ftsH, ATP-dependent zinc metalloprotease FtsH in Vibrio parahaemolyticus

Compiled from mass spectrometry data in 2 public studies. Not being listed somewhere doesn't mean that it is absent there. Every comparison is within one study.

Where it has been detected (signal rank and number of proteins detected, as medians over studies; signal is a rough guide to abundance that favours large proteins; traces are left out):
cultured cells  #150 of 2200 (1 study)
biofilm  #220 of 1600 (1 study)

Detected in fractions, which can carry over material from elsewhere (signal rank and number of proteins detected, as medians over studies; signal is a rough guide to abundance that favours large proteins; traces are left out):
cultured cells, culture medium  #330 of 1200 (1 study)